**EPS15L1 (Epidermal growth factor receptor pathway substrate 15 like 1), Equus caballus**

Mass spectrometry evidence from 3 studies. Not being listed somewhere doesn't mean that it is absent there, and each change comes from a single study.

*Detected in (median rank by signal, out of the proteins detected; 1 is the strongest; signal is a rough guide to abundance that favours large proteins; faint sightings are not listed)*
• right atrium  rank 1600 of 4800 (1 study)
• left atrium  rank 1700 of 4500 (1 study)
• left ventricle  rank 1800 of 4500 (1 study)
• right ventricle  rank 1800 of 4600 (1 study)
• myofibroblasts  rank 1600 of 3200 (1 study)
• superficial digital flexor tendon  rank 2400 of 4600 (1 study)
• deep digital flexor tendon  rank 2300 of 3900 (1 study)
• common digital extensor tendon  rank 2500 of 3800 (1 study)